Proteome of wild-type Arabidopsis thaliana Col-0 rosettes at subjective dusk (ZT12) under constant light (1 to 301 of 903)

Whole rosettes, without roots, were collected from wild-type Columbia-0 Arabidopsis plants grown for 22 days in 12 h light / 12 h dark cycles and then moved into continuous light. This sample was harvested at ZT12, twelve hours after the last dawn, which corresponds to subjective dusk for the circadian clock. It belongs to a circadian time course that compares wild-type plants with a CCA1-overexpressing line in which the transcriptional clock does not run.

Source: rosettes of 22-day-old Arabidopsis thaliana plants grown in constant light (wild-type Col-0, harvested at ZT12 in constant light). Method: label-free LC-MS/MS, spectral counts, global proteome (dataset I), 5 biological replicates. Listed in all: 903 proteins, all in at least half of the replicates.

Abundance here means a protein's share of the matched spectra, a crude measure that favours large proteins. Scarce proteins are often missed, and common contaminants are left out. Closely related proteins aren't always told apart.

Ribulose bisphosphate carboxylase large chain (rbcL): 3.7%; ATP synthase subunit beta, chloroplastic (atpB): 1.8%; Ribulose bisphosphate carboxylase/oxygenase activase, chloroplastic (RCA): 1.5%; 5-methyltetrahydropteroyltriglutamate--homocysteine methyltransferase 1 (MS1): 1%; Chaperonin 60 subunit beta 1, chloroplastic (CPN60B1): 0.91%; Transketolase-1, chloroplastic (TKL-1): 0.87%; Lipoxygenase 2, chloroplastic (LOX2): 0.87%; ATP synthase subunit alpha, chloroplastic (atpA): 0.86%; Phosphoglycerate kinase 1, chloroplastic (PGK1): 0.83%; Ferredoxin-dependent glutamate synthase 1, chloroplastic/mitochondrial (GLU1): 0.81%; Glyceraldehyde-3-phosphate dehydrogenase GAPB, chloroplastic (GAPB): 0.77%; Fructose-bisphosphate aldolase 2, chloroplastic (FBA2): 0.76%.
Oxygen-evolving enhancer protein 1-1, chloroplastic (PSBO1): 0.67%; Beta carbonic anhydrase 1, chloroplastic (BCA1): 0.65%; Chaperone protein ClpC1, chloroplastic (CLPC1): 0.64%; Photosystem II CP47 reaction center protein (psbB): 0.62%; Glycine dehydrogenase (decarboxylating) 1, mitochondrial (GLDP1): 0.61%; Chaperonin 60 subunit alpha 1, chloroplastic (CPN60A1): 0.59%; Glycolate oxidase 1 (GLO1): 0.58%; Heat shock 70 kDa protein 1 (HSP70-1): 0.57%; Glyceraldehyde-3-phosphate dehydrogenase GAPA1, chloroplastic (GAPA1): 0.57%; Ribulose bisphosphate carboxylase small subunit 1A, chloroplastic (RBCS-1A): 0.56%; Myrosinase 1 (TGG1): 0.55%; Glutamine synthetase, chloroplastic/mitochondrial (GLN2): 0.55%.
Elongation factor 2 (LOS1): 0.54%; Elongation factor Tu, chloroplastic (TUFA): 0.54%; Ribulose bisphosphate carboxylase small subunit 2B, chloroplastic (RBCS-2B): 0.53%; Serine hydroxymethyltransferase 1, mitochondrial (SHM1): 0.53%; ATP synthase gamma chain 1, chloroplastic (ATPC1): 0.52%; Aminomethyltransferase, mitochondrial (GDCST): 0.51%; Phosphoribulokinase, chloroplastic (At1g32060): 0.5%; Adenosylhomocysteinase 1 (SAHH1): 0.5%; Chlorophyll a-b binding protein CP26, chloroplastic (LHCB5): 0.48%; Oxygen-evolving enhancer protein 2-1, chloroplastic (PSBP1): 0.48%; GTP binding Elongation factor Tu family protein (At1g07920): 0.46%; Glyceraldehyde-3-phosphate dehydrogenase GAPC2, cytosolic (GAPC2): 0.46%.
Chloroplast stem-loop binding protein of 41 kDa b, chloroplastic (CSP41B): 0.46%; Glutamate--glyoxylate aminotransferase 1 (GGAT1): 0.46%; Photosystem II CP43 reaction center protein (psbC): 0.44%; Catalase-3 (CAT3): 0.42%; Ferredoxin--NADP reductase, leaf isozyme 1, chloroplastic (LFNR1): 0.42%; Heat shock 70 kDa protein 6, chloroplastic (HSP70-6): 0.42%; Bifunctional enolase 2/transcriptional activator (ENO2): 0.42%; Ferredoxin--NADP reductase, leaf isozyme 2, chloroplastic (LFNR2): 0.4%; Glycerate dehydrogenase HPR, peroxisomal (HPR): 0.4%; 14-3-3-like protein GF14 chi (GRF1): 0.39%; ATP synthase subunit beta-1, mitochondrial (At5g08670): 0.39%; Heat shock protein 90-3 (HSP90-3): 0.39%.
V-type proton ATPase catalytic subunit A (VHA-A): 0.39%; Fructose-bisphosphate aldolase 8, cytosolic (FBA8): 0.38%; Myrosinase 2 (TGG2): 0.37%; Sedoheptulose-1,7-bisphosphatase, chloroplastic (At3g55800): 0.37%; Chloroplast stem-loop binding protein of 41 kDa a, chloroplastic (CSP41A): 0.35%; GDSL esterase/lipase ESM1 (ESM1): 0.35%; Cytosolic isocitrate dehydrogenase [NADP] (CICDH): 0.34%; Calcium sensing receptor, chloroplastic (CAS): 0.34%; Actin-8 (ACT8): 0.34%; Polyprotein of EF-Ts, chloroplastic (PETs): 0.34%; Geranylgeranyl diphosphate reductase, chloroplastic (CHLP): 0.33%; tubulin alpha-4 chain (At1g04820): 0.33%.
Triosephosphate isomerase, cytosolic (CTIMC): 0.31%; ATP-dependent zinc metalloprotease FTSH 2, chloroplastic (FTSH2): 0.3%; Glycine-rich RNA-binding protein 7 (RBG7): 0.3%; ATP synthase subunit b, chloroplastic (atpF): 0.29%; Polyketide cyclase/dehydrase and lipid transport superfamily protein (At4g23670): 0.29%; Patellin-1 (PATL1): 0.28%; Photosystem I reaction center subunit II-2, chloroplastic (PSAD2): 0.28%; Photosystem II D2 protein (psbD): 0.28%; light harvesting complex photosystem II subunit 6 (AT1G15820.1): 0.28%; Cytochrome f (petA): 0.28%; Malate dehydrogenase 1, mitochondrial (At1g53240): 0.27%; Peptidyl-prolyl cis-trans isomerase CYP20-3, chloroplastic (CYP20-3): 0.27%.
AT1G29910.1: 0.27%; 20 kDa chaperonin, chloroplastic (CPN20): 0.27%; Photosystem I P700 chlorophyll a apoprotein A2 (psaB): 0.27%; Beta carbonic anhydrase 2, chloroplastic (BCA2): 0.26%; Protein PLASTID TRANSCRIPTIONALLY ACTIVE 16, chloroplastic (PTAC16): 0.26%; Malate dehydrogenase 2, peroxisomal (PMDH2): 0.26%; Malate dehydrogenase 1, cytoplasmic (MDH1): 0.26%; ATP-dependent zinc metalloprotease FTSH 5, chloroplastic (FTSH5): 0.25%; Photosystem II protein D1 (psbA): 0.25%; Probable ribose-5-phosphate isomerase 3, chloroplastic (RPI3): 0.25%; Fructose-bisphosphate aldolase 1, chloroplastic (FBA1): 0.25%; Fructose-1,6-bisphosphatase 1, chloroplastic (CFBP1): 0.25%.
Serine--glyoxylate aminotransferase (AGT1): 0.25%; Triosephosphate isomerase, chloroplastic (TIM): 0.25%; ATP synthase subunit delta, chloroplastic (ATPD): 0.24%; Elongation factor G, chloroplastic (CPEFG): 0.24%; Glucose-1-phosphate adenylyltransferase large subunit 1, chloroplastic (ADG2): 0.24%; Presequence protease 1, chloroplastic/mitochondrial (PREP1): 0.24%; Photosystem I chlorophyll a/b-binding protein 3-1, chloroplastic (LHCA3): 0.24%; Heat shock 70 kDa protein BIP1 (BIP1): 0.24%; 2-Cys peroxiredoxin BAS1, chloroplastic (BAS1): 0.24%; Thylakoid lumenal 29 kDa protein, chloroplastic (TL29): 0.24%; V-type proton ATPase subunit B3 (VHA-B3): 0.23%; Nitrilase 1 (NIT1): 0.23%.
Oxygen-evolving enhancer protein 1-2, chloroplastic (PSBO2): 0.23%; L-ascorbate peroxidase 1, cytosolic (APX1): 0.23%; Cytochrome b6-f complex iron-sulfur subunit, chloroplastic (petC): 0.23%; Small ribosomal subunit protein bS1c (RPS1): 0.23%; Glutamate-1-semialdehyde 2,1-aminomutase 2, chloroplastic (GSA2): 0.22%; RNA-binding protein CP29B, chloroplastic (CP29B): 0.22%; Adenosine kinase 1 (ADK1): 0.22%; Nodulin-related protein 2 (At1g13930): 0.22%; Chlorophyll a-b binding protein 6, chloroplastic (LHCA1): 0.22%; Photosystem II 22 kDa protein, chloroplastic (PSBS): 0.22%; Uncharacterized protein At2g37660, chloroplastic (At2g37660): 0.22%; Phosphoenolpyruvate carboxylase 2 (PPC2): 0.22%.
Large ribosomal subunit protein uL3z (ARP1): 0.22%; Oxygen-evolving enhancer protein 3-1, chloroplastic (PSBQ1): 0.21%; Cysteine synthase 1 (OASA1): 0.21%; Glyceraldehyde-3-phosphate dehydrogenase GAPC1, cytosolic (GAPC1): 0.21%; Chlorophyll a-b binding protein CP29.1, chloroplastic (LHCB4.1): 0.2%; Plasma membrane-associated cation-binding protein 1 (PCAP1): 0.2%; Pyrophosphate-energized vacuolar membrane proton pump 1 (AVP1): 0.2%; Small ribosomal subunit protein uS2z (RPSaA): 0.2%; Photosystem II stability/assembly factor HCF136, chloroplastic (HCF136): 0.2%; Monodehydroascorbate reductase 1, peroxisomal (MDAR1): 0.2%; Large ribosomal subunit protein uL5c (RPL5): 0.2%; Dihydrolipoyl dehydrogenase 1, mitochondrial (LPD1): 0.2%.
Thiamine thiazole synthase, chloroplastic (THI1): 0.2%; Glycolate oxidase 2 (GLO2): 0.2%; Photosystem I P700 chlorophyll a apoprotein A1 (psaA): 0.19%; Plastocyanin major isoform, chloroplastic (DRT112): 0.19%; Magnesium-chelatase subunit ChlI-1, chloroplastic (CHLI1): 0.19%; Chlorophyll a-b binding protein 4, chloroplastic (LHCA4): 0.19%; Phospholipase D alpha 1 (PLDALPHA1): 0.19%; S-adenosylmethionine synthase 4 (METK4): 0.19%; ATPase, F0 complex, subunit B/B', bacterial/chloroplast (At4g32260): 0.19%; Heat shock protein 90-5, chloroplastic (HSP90-5): 0.19%; Large ribosomal subunit protein uL6c (RPL6): 0.19%; Nucleoside diphosphate kinase 1 (NDK1): 0.19%.
Photosystem I iron-sulfur center (psaC): 0.18%; Stress-induced protein KIN2 (KIN2): 0.18%; Oxygen-evolving enhancer protein 3-2, chloroplastic (PSBQ2): 0.18%; Photosystem I reaction center subunit XI, chloroplastic (PSAL): 0.18%; Clathrin heavy chain 2 (CHC2): 0.18%; Glutathione S-transferase F2 (GSTF2): 0.18%; tubulin beta chain 2 (AT5G62690.1): 0.18%; Magnesium protoporphyrin IX methyltransferase, chloroplastic (CHLM): 0.18%; Glycine cleavage system H protein 3, mitochondrial (GDH3): 0.18%; Alpha-xylosidase 1 (XYL1): 0.18%; Alpha-glucan phosphorylase 2, cytosolic (PHS2): 0.18%; Ribulose bisphosphate carboxylase small subunit 1B, chloroplastic (RBCS-1B): 0.17%.
ADP,ATP carrier protein 1, mitochondrial (AAC1): 0.17%; Photosystem I reaction center subunit IV B, chloroplastic (PSAE2): 0.17%; Large ribosomal subunit protein uL4z (RPL4A): 0.17%; Photosystem I reaction center subunit IV A, chloroplastic (PSAE1): 0.17%; Serine hydroxymethyltransferase 4 (SHM4): 0.16%; Large ribosomal subunit protein uL1c (RPL1): 0.16%; Allene oxide synthase, chloroplastic (CYP74A): 0.16%; Glyceraldehyde-3-phosphate dehydrogenase GAPA2, chloroplastic (GAPA2): 0.16%; Peroxiredoxin-2E, chloroplastic (PRXIIE): 0.16%; NADP-dependent glyceraldehyde-3-phosphate dehydrogenase (ALDH11A3): 0.16%; Photosystem II 10 kDa polypeptide, chloroplastic (PSBR): 0.16%; Monodehydroascorbate reductase, chloroplastic/mitochondrial (MDAR5): 0.16%.
Small ribosomal subunit protein eS6z (RPS6A): 0.16%; Ketol-acid reductoisomerase, chloroplastic (At3g58610): 0.16%; Pyridoxal 5'-phosphate synthase subunit PDX1.1 (PDX11): 0.16%; Small ribosomal subunit protein uS13z/uS13y/uS13x (RPS18A): 0.16%; Pectinesterase/pectinesterase inhibitor 3 (PME3): 0.16%; Soluble inorganic pyrophosphatase 6, chloroplastic (PPA6): 0.16%; ATP synthase epsilon chain, chloroplastic (atpE): 0.16%; Small ribosomal subunit protein cS22 (PSRP2): 0.15%; Catalase-2 (CAT2): 0.15%; Photosystem I reaction center subunit III, chloroplastic (PSAF): 0.15%; Glutathione S-transferase DHAR1, mitochondrial (DHAR1): 0.15%; Small ribosomal subunit protein RACK1z (RACK1A): 0.15%.
Peptidyl-prolyl cis-trans isomerase CYP38, chloroplastic (CYP38): 0.15%; Protein TIC110, chloroplastic (TIC110): 0.15%; Chlorophyll a-b binding protein 2.2, chloroplastic (LHCB2.2): 0.15%; Cysteine proteinase RD21A (RD21A): 0.15%; Thioredoxin M1, chloroplastic (At1g03680): 0.15%; Cell division control protein 48 homolog A (CDC48A): 0.15%; Large ribosomal subunit protein uL18z (RPL5A): 0.15%; Chlorophyll a-b binding protein CP29.2, chloroplastic (LHCB4.2): 0.15%; Uncharacterized protein At5g39570 (At5g39570): 0.15%; 2-phosphoglycolate phosphatase 1 (AT5G36700.1): 0.14%; Actin-7 (ACT7): 0.14%; Endoplasmin homolog (HSP90-7): 0.14%.
Reactive Intermediate Deaminase A, chloroplastic (RIDA): 0.14%; Malate dehydrogenase [NADP], chloroplastic (At5g58330): 0.14%; Peptidyl-prolyl cis-trans isomerase CYP19-1 (CYP19-1): 0.14%; Chlorophyll a-b binding protein 3, chloroplastic (LHCB3): 0.14%; Glucose-1-phosphate adenylyltransferase small subunit, chloroplastic (APS1): 0.14%; Fructose-bisphosphate aldolase 5, cytosolic (FBA5): 0.14%; Large ribosomal subunit protein uL10y (RPP0B): 0.14%; Methylenetetrahydrofolate reductase (NADH) 1 (MTHFR1): 0.14%; Protochlorophyllide reductase B, chloroplastic (PORB): 0.14%; Elongation factor 1-delta 1 (At1g30230): 0.14%; NADPH-dependent alkenal/one oxidoreductase, chloroplastic (AOR): 0.14%; Large ribosomal subunit protein uL6z/uL6y (RPL9B): 0.14%.
Glutamine synthetase cytosolic isozyme 1-2 (GLN1-2): 0.14%; LL-diaminopimelate aminotransferase, chloroplastic (DAP): 0.14%; Beta-glucosidase 23 (BGLU23): 0.14%; V-type proton ATPase subunit E1 (VHA-E1): 0.14%; GTP-binding nuclear protein Ran-1 (RAN1): 0.13%; Eukaryotic initiation factor 4A-2 (TIF4A-2): 0.13%; Leucine aminopeptidase 1 (LAP1): 0.13%; RGG repeats nuclear RNA binding protein C (RGGC): 0.13%; UTP--glucose-1-phosphate uridylyltransferase 2 (UGP2): 0.13%; Elongation factor 1-beta 2 (At5g19510): 0.13%; Photosystem I chlorophyll a/b-binding protein 2, chloroplastic (LHCA2): 0.13%; 10 kDa chaperonin 2, chloroplastic (CPN10-2): 0.13%.
Large ribosomal subunit protein uL3c (RPL3A): 0.13%; Small ribosomal subunit protein uS7y (RPS5B): 0.13%; Glutathione S-transferase F9 (GSTF9): 0.13%; 5-methyltetrahydropteroyltriglutamate--homocysteine methyltransferase 2 (MS2): 0.13%; Large ribosomal subunit protein uL2z (RPL8A): 0.13%; Protein MET1, chloroplastic (MET1): 0.13%; Large ribosomal subunit protein bL12cz (RPL12A): 0.13%; Cytochrome b6 (petB): 0.13%; Phosphoglycerate kinase 3, cytosolic (PGK3): 0.13%; Biotin carboxylase, chloroplastic (CAC2): 0.13%; unknown protein (At5g02160): 0.13%; Tubulin beta-5 chain (TUBB5): 0.13%.
Small ribosomal subunit protein uS3c (rps3): 0.13%; Alcohol dehydrogenase class-3 (ADH2): 0.12%; Trigger factor-like protein TIG, Chloroplastic (TIG): 0.12%; D-3-phosphoglycerate dehydrogenase 1, chloroplastic (PGDH1): 0.12%; Cysteine synthase, chloroplastic/chromoplastic (OASB): 0.12%; Peptidyl-prolyl cis-trans isomerase CYP18-3 (CYP18-3): 0.12%; ADP-ribosylation factor A1F (AT1G10630.1): 0.12%; Phosphoglycerate kinase 2, chloroplastic (At1g56190): 0.12%; Probable phosphoglucomutase, cytoplasmic 1 (At1g23190): 0.12%; Magnesium-chelatase subunit ChlD, chloroplastic (CHLD): 0.12%; Glutamate decarboxylase 2 (GAD2): 0.12%; Probable elongation factor 1-gamma 2 (At1g57720): 0.12%.
BIIDXI-like protein At5g11420 (At5g11420): 0.11%; 14-3-3-like protein G-BOX factor 14 kappa (GRF8): 0.11%; Large ribosomal subunit protein bL9c (RPL9): 0.11%; V-type proton ATPase subunit C (VHA-C): 0.11%; Small ribosomal subunit protein uS5x (RPS2C): 0.11%; Actin-depolymerizing factor 3 (ADF3): 0.11%; ATPase 1, plasma membrane-type (AHA1): 0.11%; Aconitate hydratase 3, mitochondrial (ACO3): 0.11%; Rieske (2Fe-2S) domain-containing protein (At1g71500): 0.11%; Thiohydroximate-O-sulfate sulfur/sulfate-lyase (nitrile-forming) NSP1 (NSP1): 0.11%; Organellar oligopeptidase A, chloroplastic/mitochondrial (OOP): 0.11%; Major latex protein, putative (At3g26450): 0.11%.
Superoxide dismutase [Cu-Zn] 1 (CSD1): 0.11%; Small ribosomal subunit protein uS3z (RPS3A): 0.11%; Heat shock 70 kDa protein 3 (HSP70-3): 0.11%; Glycine-rich RNA-binding protein 8 (RBG8): 0.11%; Peptidyl-prolyl cis-trans isomerase CYP18-4 (CYP18-4): 0.11%; Ferredoxin--nitrite reductase, chloroplastic (NIR1): 0.11%; Porphobilinogen deaminase, chloroplastic (HEMC): 0.11%; Large ribosomal subunit protein eL19x (RPL19A): 0.11%; EP1-like glycoprotein 2 (At1g78830): 0.1%; Aspartate aminotransferase, chloroplastic (ASP5): 0.1%; Glycerophosphodiester phosphodiesterase GDPDL1 (GDPDL1): 0.1%; Protein THYLAKOID FORMATION 1, chloroplastic (THF1): 0.1%.
Annexin D1 (ANN1): 0.1%; Large ribosomal subunit protein eL14y (RPL14B): 0.1%; AT5G19770.1: 0.1%; Fructose-1,6-bisphosphatase, cytosolic (CYFBP): 0.1%; Succinate--CoA ligase [ADP-forming] subunit beta, mitochondrial (At2g20420): 0.1%; Fasciclin-like arabinogalactan protein 8 (FLA8): 0.1%; Small ribosomal subunit protein uS5c (rps5): 0.1%; Small ribosomal subunit protein eS8z (RPS8A): 0.1%; Peroxiredoxin Q, chloroplastic (PRXQ): 0.1%; Formate dehydrogenase, chloroplastic/mitochondrial (FDH1): 0.1%; Phospholipid hydroperoxide glutathione peroxidase 1, chloroplastic (GPX1): 0.1%; Heat shock 70 kDa protein 7, chloroplastic (HSP70-7): 0.1%.
MLP-like protein 43 (MLP43): 0.1%; Aquaporin PIP2-1 (PIP2-1): 0.1%; Large ribosomal subunit protein uL14x/uL14z/uL14y (RPL23A): 0.1%; DEAD-box ATP-dependent RNA helicase 3, chloroplastic (RH3): 0.1%; Photosystem I reaction center subunit VI-2, chloroplastic (PSAH2): 0.1%; 14-3-3-like protein GF14 psi (GRF3): 0.094%; Thioredoxin H3 (TRX3): 0.094%; Protein TIC 62, chloroplastic (TIC62): 0.094%; GDP-mannose 3,5-epimerase (At5g28840): 0.094%; Small ribosomal subunit protein uS17c (RPS17): 0.094%; Malate dehydrogenase, chloroplastic (At3g47520): 0.093%; Probable plastid-lipid-associated protein 1, chloroplastic (PAP1): 0.093%.
Glutamate--cysteine ligase, chloroplastic (GSH1): 0.093%; Large ribosomal subunit protein eL8z (RPL7AA): 0.093%; Fructose-bisphosphate aldolase 6, cytosolic (FBA6): 0.093%; CBBY-like protein (CBBY): 0.093%; Protein disulfide-isomerase like 2-1 (PDIL2-1): 0.093%; Ankyrin repeat domain-containing protein 2A (AKR2A): 0.093%; Large ribosomal subunit protein P2y (RPP2B): 0.093%; Small ribosomal subunit protein uS4z (RPS9B): 0.093%; Ribulose-5-phosphate-3-epimerase, chloroplastic (RPE): 0.093%; UPF0603 protein At1g54780, chloroplastic (At1g54780): 0.092%; Large ribosomal subunit protein uL5z (RPL11A): 0.092%; Protein of unknown function, DUF538 (At1g09310): 0.092%.
ACT domain-containing protein ACR11 (ACR11): 0.092%; Rhodanese-like domain-containing protein 4, chloroplastic (STR4): 0.092%; Translationally-controlled tumor protein 1 (TCTP1): 0.092%; Superoxide dismutase [Cu-Zn] 2, chloroplastic (CSD2): 0.092%; Eukaryotic initiation factor 4A-1 (EIF4A1): 0.086%; Photosynthetic NDH subunit of lumenal location 5, chloroplastic (PNSL5): 0.085%; Probable plastid-lipid-associated protein 8, chloroplastic (PAP8): 0.085%; Bifunctional L-3-cyanoalanine synthase/cysteine synthase C1, mitochondrial (CYSC1): 0.085%; Glutathione S-transferase U19 (GSTU19): 0.085%; Phosphoethanolamine N-methyltransferase 2 (NMT2): 0.085%; Large ribosomal subunit protein uL30y (RPL7B): 0.085%; Glutathione S-transferase F8, chloroplastic (GSTF8): 0.085%.
LOCATED IN: thylakoid, chloroplast thylakoid membrane, chloroplast, chloroplast envelope (At3g47070): 0.085%.

Photosynthetic and chloroplast proteins lead the list, headed by the Rubisco large chain, chloroplast ATP synthase subunits and Rubisco activase, with Calvin–Benson cycle enzymes close behind. Photorespiratory enzymes (glycine decarboxylase, serine hydroxymethyltransferase 1, glycolate oxidase, hydroxypyruvate reductase, glutamate–glyoxylate aminotransferase) are also prominent, as are the glucosinolate-degrading myrosinases TGG1 and TGG2 typical of Brassicaceae leaves. Amounts come from summed peptide peak areas, which favour large proteins, so small ones such as the Rubisco small subunits rank lower than their true abundance.